## POFUT1 – GDP-fucose protein O-fucosyltransferase 1, Equus caballus [A0A9L0RBK6]

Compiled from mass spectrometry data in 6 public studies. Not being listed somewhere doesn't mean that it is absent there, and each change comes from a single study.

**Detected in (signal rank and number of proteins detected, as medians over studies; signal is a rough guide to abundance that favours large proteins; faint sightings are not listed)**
left ventricle — rank 1200 of 3600 (2 studies, 750 to 1600)
right atrium — rank 1300 of 3900 (2 studies, 840 to 1700)
right ventricle — rank 1600 of 4600 (1 study)
left atrium — rank 1400 of 3100 (3 studies, 820 to 1500)
articular cartilage — rank 1400 of 3000 (1 study)
myofibroblasts — rank 1500 of 3200 (1 study)
superficial digital flexor tendon — rank 2300 of 4600 (1 study)
common digital extensor tendon — rank 2200 of 3800 (1 study)
deep digital flexor tendon — rank 2400 of 3900 (1 study)